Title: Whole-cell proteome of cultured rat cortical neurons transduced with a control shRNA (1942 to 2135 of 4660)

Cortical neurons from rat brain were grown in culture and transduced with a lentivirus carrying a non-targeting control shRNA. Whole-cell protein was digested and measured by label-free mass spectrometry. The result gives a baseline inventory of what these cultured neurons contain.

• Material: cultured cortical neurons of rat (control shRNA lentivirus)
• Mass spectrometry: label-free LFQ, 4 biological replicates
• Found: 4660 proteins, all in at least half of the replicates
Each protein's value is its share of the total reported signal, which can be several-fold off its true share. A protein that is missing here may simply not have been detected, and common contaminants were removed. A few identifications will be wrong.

{"gene": "Zfp207", "accession": "Q498C9", "protein name": "RCG33491, isoform CRA_b", "amount (ppm)": 54, "found in": "4/4"}
{"gene": "Atp6ap2", "accession": "Q6AXS4", "protein name": "Renin receptor", "amount (ppm)": 54, "found in": "4/4"}
{"gene": "Cacna2d2", "accession": "Q8CFG6", "protein name": "Voltage-dependent calcium channel subunit alpha-2/delta-2", "amount (ppm)": 54, "found in": "4/4"}
{"gene": "Pdp1", "accession": "O88483", "protein name": "[Pyruvate dehydrogenase [acetyl-transferring]]-phosphatase 1, mitochondrial", "amount (ppm)": 53, "found in": "4/4"}
{"gene": "Igf2r", "accession": "G3V824", "protein name": "Cation-independent mannose-6-phosphate receptor", "amount (ppm)": 53, "found in": "4/4"}
{"gene": "Acadvl", "accession": "P45953", "protein name": "Very long-chain specific acyl-CoA dehydrogenase, mitochondrial", "amount (ppm)": 53, "found in": "4/4"}
{"gene": "Xpo5", "accession": "D3ZQE8", "protein name": "Exportin-5", "amount (ppm)": 53, "found in": "4/4"}
{"gene": "Vps50", "accession": "F1LSG8", "protein name": "Syndetin", "amount (ppm)": 53, "found in": "4/4"}
{"gene": "Hexb", "accession": "Q6AXR4", "protein name": "Beta-hexosaminidase subunit beta", "amount (ppm)": 53, "found in": "4/4"}
{"gene": "Add3", "accession": "Q62847", "protein name": "Gamma-adducin", "amount (ppm)": 53, "found in": "4/4"}
{"gene": "Clpb", "accession": "Q9WTT2", "protein name": "Mitochondrial disaggregase", "amount (ppm)": 53, "found in": "4/4"}
{"gene": "Rab12", "accession": "P35284", "protein name": "Ras-related protein Rab-12", "amount (ppm)": 53, "found in": "4/4"}
{"gene": "Ptk2", "accession": "O35346", "protein name": "Focal adhesion kinase 1", "amount (ppm)": 53, "found in": "4/4"}
{"gene": "Etf1", "accession": "Q5U2Q7", "protein name": "Eukaryotic peptide chain release factor subunit 1", "amount (ppm)": 53, "found in": "4/4"}
{"gene": "Vat1l", "accession": "M0R3N4", "protein name": "Vesicle amine transport 1-like", "amount (ppm)": 53, "found in": "4/4"}
{"gene": "H2ac18", "accession": "P0CC09", "protein name": "Histone H2A type 2-A", "amount (ppm)": 53, "found in": "4/4"}
{"gene": "Gpt2", "accession": "A0A0G2JV84", "protein name": "alanine transaminase", "amount (ppm)": 52, "found in": "4/4"}
{"gene": "Map2k2", "accession": "P36506", "protein name": "Dual specificity mitogen-activated protein kinase kinase 2", "amount (ppm)": 52, "found in": "4/4"}
{"gene": "Serinc1", "accession": "Q7TNK0", "protein name": "Serine incorporator 1", "amount (ppm)": 52, "found in": "4/4"}
{"gene": "Wdfy1", "accession": "A0A0G2K3L8", "protein name": "WD repeat and FYVE domain-containing protein 1", "amount (ppm)": 52, "found in": "4/4"}
{"gene": "Erlec1", "accession": "D3ZF97", "protein name": "Endoplasmic reticulum lectin", "amount (ppm)": 52, "found in": "4/4"}
{"gene": "Elavl2", "accession": "Q8CH84", "protein name": "ELAV-like protein 2", "amount (ppm)": 52, "found in": "4/4"}
{"gene": "Dek", "accession": "Q6AXS3", "protein name": "Protein DEK", "amount (ppm)": 52, "found in": "4/4"}
{"gene": "Arrb1", "accession": "P29066", "protein name": "Beta-arrestin-1", "amount (ppm)": 52, "found in": "4/4"}
{"gene": "Cds2", "accession": "Q91XU8", "protein name": "Phosphatidate cytidylyltransferase 2", "amount (ppm)": 52, "found in": "4/4"}
{"gene": "Sltm", "accession": "A0A0G2K904", "protein name": "SAFB-like transcription modulator", "amount (ppm)": 52, "found in": "4/4"}
{"gene": "Ehbp1", "accession": "F1LVX2", "protein name": "EH domain binding protein 1", "amount (ppm)": 52, "found in": "4/4"}
{"gene": "Mat2b", "accession": "Q5U2R0", "protein name": "Methionine adenosyltransferase 2 subunit beta", "amount (ppm)": 52, "found in": "4/4"}
{"gene": "Mrpl15", "accession": "A0A0G2K9B4", "protein name": "Mitochondrial ribosomal protein L15", "amount (ppm)": 52, "found in": "4/4"}
{"gene": "Decr1", "accession": "Q64591", "protein name": "2,4-dienoyl-CoA reductase [(3E)-enoyl-CoA-producing], mitochondrial", "amount (ppm)": 52, "found in": "4/4"}
{"gene": "Ndufs5", "accession": "B5DEL8", "protein name": "NADH dehydrogenase [ubiquinone] iron-sulfur protein 5", "amount (ppm)": 52, "found in": "4/4"}
{"gene": "Rbbp9", "accession": "O88350", "protein name": "Serine hydrolase RBBP9", "amount (ppm)": 52, "found in": "4/4"}
{"gene": "Ppp2r5b", "accession": "Q80W83", "protein name": "Serine/threonine-protein phosphatase 2A 56 kDa regulatory subunit beta isoform", "amount (ppm)": 52, "found in": "4/4"}
{"gene": "Rbmx", "accession": "Q4V898", "protein name": "RNA-binding motif protein, X chromosome", "amount (ppm)": 52, "found in": "4/4"}
{"gene": "Bcl2l13", "accession": "D3ZT71", "protein name": "Bcl2-like 13", "amount (ppm)": 52, "found in": "4/4"}
{"gene": "Rpl32", "accession": "P62912", "protein name": "Large ribosomal subunit protein eL32", "amount (ppm)": 52, "found in": "4/4"}
{"gene": "Tdrkh", "accession": "G3V8T7", "protein name": "Tudor and KH domain containing", "amount (ppm)": 52, "found in": "4/4"}
{"gene": "Dag1", "accession": "F1M8K0", "protein name": "Dystroglycan 1", "amount (ppm)": 52, "found in": "4/4"}
{"gene": "Cyth2", "accession": "P63035", "protein name": "Cytohesin-2", "amount (ppm)": 52, "found in": "4/4"}
{"gene": "Tbrg4", "accession": "Q5M9G9", "protein name": "FAST kinase domain-containing protein 4", "amount (ppm)": 51, "found in": "4/4"}
{"gene": "Ago2", "accession": "Q9QZ81", "protein name": "Protein argonaute-2", "amount (ppm)": 51, "found in": "4/4"}
{"gene": "Wdr48", "accession": "D3Z8C7", "protein name": "WD repeat-containing protein 48", "amount (ppm)": 51, "found in": "4/4"}
{"gene": "Myg1", "accession": "Q641W2", "protein name": "MYG1 exonuclease", "amount (ppm)": 51, "found in": "4/4"}
{"gene": "Akap12", "accession": "Q5QD51", "protein name": "A-kinase anchor protein 12", "amount (ppm)": 51, "found in": "4/4"}
{"gene": "Selenof", "accession": "Q923V8", "protein name": "Selenoprotein F", "amount (ppm)": 51, "found in": "4/4"}
{"gene": "Sos1", "accession": "D4A3T0", "protein name": "SOS Ras/Rac guanine nucleotide exchange factor 1", "amount (ppm)": 51, "found in": "4/4"}
{"gene": "Gtf3c4", "accession": "D3ZD80", "protein name": "General transcription factor IIIC subunit 4", "amount (ppm)": 51, "found in": "4/4"}
{"gene": "Aqp4", "accession": "P47863", "protein name": "Aquaporin-4", "amount (ppm)": 51, "found in": "4/4"}
{"gene": "Iah1", "accession": "Q711G3", "protein name": "Isoamyl acetate-hydrolyzing esterase 1 homolog", "amount (ppm)": 51, "found in": "4/4"}
{"gene": "Elp3", "accession": "D4ACM1", "protein name": "Elongator complex protein 3", "amount (ppm)": 51, "found in": "4/4"}
{"gene": "Ccdc93", "accession": "Q5BJT7", "protein name": "Coiled-coil domain-containing protein 93", "amount (ppm)": 51, "found in": "4/4"}
{"gene": "Prpsap1", "accession": "Q63468", "protein name": "Phosphoribosyl pyrophosphate synthase-associated protein 1", "amount (ppm)": 51, "found in": "4/4"}
{"gene": "Tmx3", "accession": "M0R402", "protein name": "Protein disulfide-isomerase TMX3", "amount (ppm)": 51, "found in": "4/4"}
{"gene": "Hbs1l", "accession": "Q6AXM7", "protein name": "HBS1-like protein", "amount (ppm)": 51, "found in": "4/4"}
{"gene": "Capns1", "accession": "Q64537", "protein name": "Calpain small subunit 1", "amount (ppm)": 51, "found in": "4/4"}
{"gene": "Lingo1", "accession": "G3V881", "protein name": "", "amount (ppm)": 51, "found in": "4/4"}
{"gene": "Dock3", "accession": "F1M4N6", "protein name": "Dedicator of cyto-kinesis 3", "amount (ppm)": 51, "found in": "4/4"}
{"gene": "Camsap2", "accession": "D4AEC2", "protein name": "Calmodulin-regulated spectrin-associated protein 2", "amount (ppm)": 51, "found in": "4/4"}
{"gene": "Tmed4", "accession": "G3V6N2", "protein name": "Transmembrane p24 trafficking protein 4", "amount (ppm)": 51, "found in": "4/4"}
{"gene": "Nf1", "accession": "P97526", "protein name": "Neurofibromin", "amount (ppm)": 51, "found in": "4/4"}
{"gene": "Nit2", "accession": "Q497B0", "protein name": "Omega-amidase NIT2", "amount (ppm)": 50, "found in": "4/4"}
{"gene": "Nedd8", "accession": "Q71UE8", "protein name": "Ubiquitin-like protein NEDD8", "amount (ppm)": 50, "found in": "4/4"}
{"gene": "Vamp4", "accession": "A0A096MJ99", "protein name": "Vesicle-associated membrane protein 4", "amount (ppm)": 50, "found in": "4/4"}
{"gene": "Nisch", "accession": "Q4G017", "protein name": "Nischarin", "amount (ppm)": 50, "found in": "4/4"}
{"gene": "Spcs1", "accession": "D3ZFK5", "protein name": "Signal peptidase complex subunit 1", "amount (ppm)": 50, "found in": "4/4"}
{"gene": "Nipsnap3b", "accession": "Q5M949", "protein name": "Nipsnap homolog 3A (C. elegans)", "amount (ppm)": 50, "found in": "4/4"}
{"gene": "Crnkl1", "accession": "P63155", "protein name": "Crooked neck-like protein 1", "amount (ppm)": 50, "found in": "4/4"}
{"gene": "Nup210", "accession": "P11654", "protein name": "Nuclear pore membrane glycoprotein 210", "amount (ppm)": 50, "found in": "4/4"}
{"gene": "Robo2", "accession": "A0A0G2JZA1", "protein name": "Roundabout guidance receptor 2", "amount (ppm)": 50, "found in": "4/4"}
{"gene": "Bag5", "accession": "Q5QJC9", "protein name": "BAG family molecular chaperone regulator 5", "amount (ppm)": 50, "found in": "4/4"}
{"gene": "Arfgef3", "accession": "D3ZF86", "protein name": "ARFGEF family member 3", "amount (ppm)": 50, "found in": "4/4"}
{"gene": "Myo5b", "accession": "P70569", "protein name": "Unconventional myosin-Vb", "amount (ppm)": 50, "found in": "2/4"}
{"gene": "Exoc6b", "accession": "A0A0G2JYR1", "protein name": "Exocyst complex component", "amount (ppm)": 50, "found in": "4/4"}
{"gene": "Srsf11", "accession": "A0A0G2QC38", "protein name": "Serine and arginine rich splicing factor 11", "amount (ppm)": 50, "found in": "4/4"}
{"gene": "Cops8", "accession": "Q6P4Z9", "protein name": "COP9 signalosome complex subunit 8", "amount (ppm)": 50, "found in": "4/4"}
{"gene": "Ripor1", "accession": "Q4FZU8", "protein name": "Rho family-interacting cell polarization regulator 1", "amount (ppm)": 50, "found in": "4/4"}
{"gene": "Zfp326", "accession": "A0A0G2K9Y9", "protein name": "DBIRD complex subunit ZNF326", "amount (ppm)": 50, "found in": "4/4"}
{"gene": "Mcrip1", "accession": "B0BN72", "protein name": "Mapk-regulated corepressor-interacting protein 1", "amount (ppm)": 50, "found in": "4/4"}
{"gene": "Syt11", "accession": "O08835", "protein name": "Synaptotagmin-11", "amount (ppm)": 49, "found in": "4/4"}
{"gene": "Cdc42bpa", "accession": "O54874", "protein name": "Serine/threonine-protein kinase MRCK alpha", "amount (ppm)": 49, "found in": "4/4"}
{"gene": "Ogfr", "accession": "Q9QXY4", "protein name": "Opioid growth factor receptor", "amount (ppm)": 49, "found in": "4/4"}
{"gene": "Sec11a", "accession": "P42667", "protein name": "Signal peptidase complex catalytic subunit SEC11A", "amount (ppm)": 49, "found in": "4/4"}
{"gene": "A0A1B0GWY3", "accession": "A0A1B0GWY3", "protein name": "", "amount (ppm)": 49, "found in": "4/4"}
{"gene": "LOC100911713", "accession": "D3ZMS0", "protein name": "", "amount (ppm)": 49, "found in": "4/4"}
{"gene": "Mmut", "accession": "D3ZKG1", "protein name": "Methylmalonyl-CoA mutase, mitochondrial", "amount (ppm)": 49, "found in": "4/4"}
{"gene": "Coasy", "accession": "Q5XIA5", "protein name": "Bifunctional coenzyme A synthase", "amount (ppm)": 49, "found in": "4/4"}
{"gene": "Srpk2", "accession": "B1WBT4", "protein name": "non-specific serine/threonine protein kinase", "amount (ppm)": 49, "found in": "4/4"}
{"gene": "Gosr2", "accession": "O35165", "protein name": "Golgi SNAP receptor complex member 2", "amount (ppm)": 49, "found in": "4/4"}
{"gene": "Glyr1", "accession": "Q5RKH0", "protein name": "Cytokine-like nuclear factor N-PAC", "amount (ppm)": 49, "found in": "4/4"}
{"gene": "Adprh", "accession": "Q02589", "protein name": "ADP-ribosylhydrolase ARH1", "amount (ppm)": 49, "found in": "4/4"}
{"gene": "Nt5c3b", "accession": "Q6AYP7", "protein name": "7-methylguanosine phosphate-specific 5'-nucleotidase", "amount (ppm)": 49, "found in": "4/4"}
{"gene": "Txndc12", "accession": "Q498E0", "protein name": "Thioredoxin domain-containing protein 12", "amount (ppm)": 49, "found in": "4/4"}
{"gene": "Polr2b", "accession": "G3V8Y5", "protein name": "DNA-directed RNA polymerase", "amount (ppm)": 49, "found in": "4/4"}
{"gene": "Myh14", "accession": "F1LNF0", "protein name": "Myosin heavy chain 14", "amount (ppm)": 49, "found in": "4/4"}
{"gene": "Ddx23", "accession": "G3V9M1", "protein name": "RNA helicase", "amount (ppm)": 49, "found in": "4/4"}
{"gene": "Msto1", "accession": "D3ZMW3", "protein name": "Protein misato homolog 1", "amount (ppm)": 49, "found in": "4/4"}
{"gene": "Pigt", "accession": "D4A604", "protein name": "Phosphatidylinositol glycan anchor biosynthesis, class T", "amount (ppm)": 49, "found in": "4/4"}
{"gene": "Slc6a11", "accession": "P31647", "protein name": "Sodium- and chloride-dependent GABA transporter 3", "amount (ppm)": 49, "found in": "4/4"}
{"gene": "Slk", "accession": "G3V7I8", "protein name": "non-specific serine/threonine protein kinase", "amount (ppm)": 49, "found in": "4/4"}
{"gene": "Pepd", "accession": "Q5I0D7", "protein name": "Xaa-Pro dipeptidase", "amount (ppm)": 49, "found in": "4/4"}
{"gene": "Pdpk1", "accession": "O55173", "protein name": "3-phosphoinositide-dependent protein kinase 1", "amount (ppm)": 49, "found in": "4/4"}
{"gene": "Smarcd3", "accession": "Q5U3Y2", "protein name": "SWI/SNF related, matrix associated, actin dependent regulator of chromatin, subfamily d, member 3", "amount (ppm)": 49, "found in": "4/4"}
{"gene": "Ehd3", "accession": "Q8R491", "protein name": "EH domain-containing protein 3", "amount (ppm)": 49, "found in": "4/4"}
{"gene": "Gga3", "accession": "A0A0G2JV04", "protein name": "ADP-ribosylation factor-binding protein GGA3", "amount (ppm)": 49, "found in": "4/4"}
{"gene": "Tfam", "accession": "Q91ZW1", "protein name": "Transcription factor A, mitochondrial", "amount (ppm)": 48, "found in": "4/4"}
{"gene": "Efnb3", "accession": "G3V7D4", "protein name": "Ephrin-B3", "amount (ppm)": 48, "found in": "4/4"}
{"gene": "Sfxn5", "accession": "Q8CFD0", "protein name": "Sideroflexin-5", "amount (ppm)": 48, "found in": "4/4"}
{"gene": "Fam120b", "accession": "A0A0G2K8J8", "protein name": "Constitutive coactivator of peroxisome proliferator-activated receptor gamma", "amount (ppm)": 48, "found in": "4/4"}
{"gene": "Sdf2", "accession": "D4A4H5", "protein name": "Stromal cell derived factor 2", "amount (ppm)": 48, "found in": "4/4"}
{"gene": "Mff", "accession": "Q4KM98", "protein name": "Mitochondrial fission factor", "amount (ppm)": 48, "found in": "4/4"}
{"gene": "Gclm", "accession": "P48508", "protein name": "Glutamate--cysteine ligase regulatory subunit", "amount (ppm)": 48, "found in": "4/4"}
{"gene": "Stt3b", "accession": "B2RYD7", "protein name": "Dolichyl-diphosphooligosaccharide--protein glycosyltransferase subunit STT3B", "amount (ppm)": 48, "found in": "4/4"}
{"gene": "F7FA68", "accession": "F7FA68", "protein name": "", "amount (ppm)": 48, "found in": "4/4"}
{"gene": "Rph3a", "accession": "P47709", "protein name": "Rabphilin-3A", "amount (ppm)": 48, "found in": "4/4"}
{"gene": "Prnp", "accession": "P13852", "protein name": "Major prion protein", "amount (ppm)": 48, "found in": "4/4"}
{"gene": "Flii", "accession": "Q5RKI5", "protein name": "Protein flightless-1 homolog", "amount (ppm)": 48, "found in": "4/4"}
{"gene": "Ccdc22", "accession": "P86182", "protein name": "Coiled-coil domain-containing protein 22", "amount (ppm)": 48, "found in": "4/4"}
{"gene": "Hpcal4", "accession": "P35332", "protein name": "Hippocalcin-like protein 4", "amount (ppm)": 48, "found in": "4/4"}
{"gene": "Coro7", "accession": "O35828", "protein name": "Coronin-7", "amount (ppm)": 48, "found in": "4/4"}
{"gene": "Agap2", "accession": "Q8CGU4", "protein name": "Arf-GAP with GTPase, ANK repeat and PH domain-containing protein 2", "amount (ppm)": 48, "found in": "4/4"}
{"gene": "Itgb1", "accession": "P49134", "protein name": "Integrin beta-1", "amount (ppm)": 48, "found in": "4/4"}
{"gene": "Timm10", "accession": "P62074", "protein name": "Mitochondrial import inner membrane translocase subunit Tim10", "amount (ppm)": 48, "found in": "4/4"}
{"gene": "Ptrh2", "accession": "Q5XI86", "protein name": "", "amount (ppm)": 48, "found in": "4/4"}
{"gene": "Nt5c2", "accession": "D3ZMY7", "protein name": "Cytosolic purine 5'-nucleotidase", "amount (ppm)": 48, "found in": "4/4"}
{"gene": "Pccb", "accession": "Q68FZ8", "protein name": "", "amount (ppm)": 48, "found in": "4/4"}
{"gene": "Dctn6", "accession": "D4ADD8", "protein name": "", "amount (ppm)": 47, "found in": "4/4"}
{"gene": "Smap2", "accession": "B1WBX6", "protein name": "Smap2 protein", "amount (ppm)": 47, "found in": "4/4"}
{"gene": "Rab3gap1", "accession": "P69735", "protein name": "Rab3 GTPase-activating protein catalytic subunit", "amount (ppm)": 47, "found in": "4/4"}
{"gene": "Birc6", "accession": "F1LY70", "protein name": "Baculoviral IAP repeat-containing 6", "amount (ppm)": 47, "found in": "4/4"}
{"gene": "Amer2", "accession": "A0A0G2JWK6", "protein name": "APC membrane recruitment protein 2", "amount (ppm)": 47, "found in": "4/4"}
{"gene": "Trappc3", "accession": "Q5U1Z2", "protein name": "Trafficking protein particle complex subunit 3", "amount (ppm)": 47, "found in": "4/4"}
{"gene": "Apbb1", "accession": "P46933", "protein name": "Amyloid beta precursor protein binding family B member 1", "amount (ppm)": 47, "found in": "4/4"}
{"gene": "Auh", "accession": "F1LU71", "protein name": "Methylglutaconyl-CoA hydratase, mitochondrial", "amount (ppm)": 47, "found in": "4/4"}
{"gene": "Bckdhb", "accession": "P35738", "protein name": "2-oxoisovalerate dehydrogenase subunit beta, mitochondrial", "amount (ppm)": 47, "found in": "4/4"}
{"gene": "Nacad", "accession": "F1M6E5", "protein name": "NAC alpha domain containing", "amount (ppm)": 47, "found in": "4/4"}
{"gene": "Gsn", "accession": "Q68FP1", "protein name": "Gelsolin", "amount (ppm)": 47, "found in": "4/4"}
{"gene": "Dnmt3a", "accession": "Q1LZ53", "protein name": "DNA (cytosine-5)-methyltransferase 3A", "amount (ppm)": 47, "found in": "4/4"}
{"gene": "Ric8a", "accession": "Q80ZG1", "protein name": "Chaperone Ric-8A", "amount (ppm)": 47, "found in": "4/4"}
{"gene": "Eif6", "accession": "Q3KRD8", "protein name": "Eukaryotic translation initiation factor 6", "amount (ppm)": 47, "found in": "4/4"}
{"gene": "Fubp3", "accession": "G3V829", "protein name": "Far upstream element binding protein 3", "amount (ppm)": 47, "found in": "4/4"}
{"gene": "Anxa7", "accession": "Q6IRJ7", "protein name": "Annexin", "amount (ppm)": 47, "found in": "4/4"}
{"gene": "Twf1", "accession": "Q5RJR2", "protein name": "Twinfilin-1", "amount (ppm)": 47, "found in": "4/4"}
{"gene": "Prkcb", "accession": "P68403", "protein name": "Protein kinase C beta type", "amount (ppm)": 46, "found in": "4/4"}
{"gene": "Sec24a", "accession": "D3ZZA8", "protein name": "SEC24 homolog A, COPII coat complex component", "amount (ppm)": 46, "found in": "4/4"}
{"gene": "Tor1aip1", "accession": "Q5PQX1", "protein name": "Torsin-1A-interacting protein 1", "amount (ppm)": 46, "found in": "4/4"}
{"gene": "Evl", "accession": "O08719", "protein name": "Ena/VASP-like protein", "amount (ppm)": 46, "found in": "4/4"}
{"gene": "Tsfm", "accession": "Q9QYU2", "protein name": "Elongation factor Ts, mitochondrial", "amount (ppm)": 46, "found in": "4/4"}
{"gene": "Sord", "accession": "P27867", "protein name": "Sorbitol dehydrogenase", "amount (ppm)": 46, "found in": "4/4"}
{"gene": "Adk", "accession": "Q64640", "protein name": "Adenosine kinase", "amount (ppm)": 46, "found in": "4/4"}
{"gene": "Mrps36", "accession": "M0R776", "protein name": "", "amount (ppm)": 46, "found in": "4/4"}
{"gene": "Coro2b", "accession": "F1LMV9", "protein name": "Coronin", "amount (ppm)": 46, "found in": "4/4"}
{"gene": "Gpx1", "accession": "P04041", "protein name": "Glutathione peroxidase 1", "amount (ppm)": 46, "found in": "4/4"}
{"gene": "Mtch1", "accession": "B0BN30", "protein name": "Mitochondrial carrier homolog 1", "amount (ppm)": 46, "found in": "4/4"}
{"gene": "Gnb4", "accession": "O35353", "protein name": "Guanine nucleotide-binding protein subunit beta-4", "amount (ppm)": 46, "found in": "4/4"}
{"gene": "Rbm26", "accession": "D3ZRG7", "protein name": "RNA-binding protein 26", "amount (ppm)": 46, "found in": "4/4"}
{"gene": "Inpp1", "accession": "Q5RJK6", "protein name": "", "amount (ppm)": 46, "found in": "4/4"}
{"gene": "Pcdh10", "accession": "D3ZRX7", "protein name": "Protocadherin 10", "amount (ppm)": 46, "found in": "4/4"}
{"gene": "Eri3", "accession": "A0A1B0GWR1", "protein name": "ERI1 exoribonuclease family member 3", "amount (ppm)": 46, "found in": "4/4"}
{"gene": "Rap1a", "accession": "P62836", "protein name": "Ras-related protein Rap-1A", "amount (ppm)": 46, "found in": "3/4"}
{"gene": "Dtd1", "accession": "B0K014", "protein name": "D-tyrosyl-tRNA(Tyr) deacylase", "amount (ppm)": 46, "found in": "4/4"}
{"gene": "Klhl22", "accession": "D3ZZC3", "protein name": "Kelch-like protein 22", "amount (ppm)": 46, "found in": "4/4"}
{"gene": "C1h11orf58", "accession": "G3V8R0", "protein name": "Small acidic protein", "amount (ppm)": 46, "found in": "4/4"}
{"gene": "Nup205", "accession": "D4A7R3", "protein name": "Nucleoporin 205", "amount (ppm)": 46, "found in": "4/4"}
{"gene": "Btbd8", "accession": "D4A0X3", "protein name": "BTB/POZ domain-containing protein 8", "amount (ppm)": 46, "found in": "4/4"}
{"gene": "Elmo2", "accession": "G3V982", "protein name": "Engulfment and cell motility 2", "amount (ppm)": 46, "found in": "4/4"}
{"gene": "Ubxn4", "accession": "Q5HZY0", "protein name": "UBX domain-containing protein 4", "amount (ppm)": 46, "found in": "4/4"}
{"gene": "Pfdn4", "accession": "M0R5N4", "protein name": "Prefoldin subunit 4", "amount (ppm)": 46, "found in": "4/4"}
{"gene": "Hagh", "accession": "O35952", "protein name": "Hydroxyacylglutathione hydrolase, mitochondrial", "amount (ppm)": 46, "found in": "4/4"}
{"gene": "Dhrs7", "accession": "D4A0T8", "protein name": "Dehydrogenase/reductase 7", "amount (ppm)": 46, "found in": "4/4"}
{"gene": "Limch1", "accession": "F1M392", "protein name": "LIM and calponin homology domains 1", "amount (ppm)": 46, "found in": "4/4"}
{"gene": "Eefsec", "accession": "D3Z9S4", "protein name": "Eukaryotic elongation factor, selenocysteine-tRNA-specific", "amount (ppm)": 46, "found in": "4/4"}
{"gene": "Kpna4", "accession": "Q56R17", "protein name": "Importin subunit alpha", "amount (ppm)": 46, "found in": "4/4"}
{"gene": "Ythdf1", "accession": "Q4V8J6", "protein name": "YTH domain-containing family protein", "amount (ppm)": 46, "found in": "4/4"}
{"gene": "Tp53i11", "accession": "B3DMA0", "protein name": "Tumor protein p53-inducible protein 11", "amount (ppm)": 46, "found in": "4/4"}
{"gene": "Sec61a1", "accession": "P61621", "protein name": "Protein transport protein Sec61 subunit alpha isoform 1", "amount (ppm)": 46, "found in": "4/4"}
{"gene": "Stk24", "accession": "B0LT89", "protein name": "Serine/threonine-protein kinase 24", "amount (ppm)": 46, "found in": "4/4"}
{"gene": "Gm2a", "accession": "Q6IN37", "protein name": "GM2 ganglioside activator", "amount (ppm)": 45, "found in": "4/4"}
{"gene": "Psd2", "accession": "D4ACB6", "protein name": "Pleckstrin and Sec7 domain containing 2", "amount (ppm)": 45, "found in": "4/4"}
{"gene": "Rims1", "accession": "A0A0G2KAV8", "protein name": "Regulating synaptic membrane exocytosis 1", "amount (ppm)": 45, "found in": "4/4"}
{"gene": "Rbm4", "accession": "Q5U212", "protein name": "", "amount (ppm)": 45, "found in": "4/4"}
{"gene": "Mon2", "accession": "D3ZCG3", "protein name": "Protein MON2 homolog", "amount (ppm)": 45, "found in": "4/4"}
{"gene": "Mms19", "accession": "M0R6T4", "protein name": "MMS19 nucleotide excision repair protein", "amount (ppm)": 45, "found in": "4/4"}
{"gene": "Pum1", "accession": "D3Z8L5", "protein name": "Pumilio homolog 1", "amount (ppm)": 45, "found in": "4/4"}
{"gene": "Lamtor1", "accession": "Q6P791", "protein name": "Ragulator complex protein LAMTOR1", "amount (ppm)": 45, "found in": "4/4"}
{"gene": "Tcp11l1", "accession": "F1M9Y7", "protein name": "T-complex 11 like 1", "amount (ppm)": 45, "found in": "4/4"}
{"gene": "Prpf4", "accession": "D4A7J8", "protein name": "U4/U6 small nuclear ribonucleoprotein Prp4", "amount (ppm)": 45, "found in": "4/4"}
{"gene": "Snw1", "accession": "D4A8G7", "protein name": "SNW domain-containing protein 1", "amount (ppm)": 45, "found in": "4/4"}
{"gene": "Wdr13", "accession": "G3V6Q3", "protein name": "WD repeat domain 13", "amount (ppm)": 45, "found in": "4/4"}
{"gene": "Smpd3", "accession": "O35049", "protein name": "Sphingomyelin phosphodiesterase 3", "amount (ppm)": 45, "found in": "4/4"}
{"gene": "Lamtor5", "accession": "D3ZF11", "protein name": "Ragulator complex protein LAMTOR5", "amount (ppm)": 45, "found in": "4/4"}
{"gene": "Afap1", "accession": "Q8VH46", "protein name": "Actin filament-associated protein 1", "amount (ppm)": 45, "found in": "4/4"}
{"gene": "Efnb1", "accession": "P52796", "protein name": "Ephrin-B1", "amount (ppm)": 45, "found in": "4/4"}
{"gene": "Lpcat1", "accession": "Q1HAQ0", "protein name": "Lysophosphatidylcholine acyltransferase 1", "amount (ppm)": 45, "found in": "4/4"}
{"gene": "Agtpbp1", "accession": "A0A0G2JZV3", "protein name": "Cytosolic carboxypeptidase 1", "amount (ppm)": 45, "found in": "4/4"}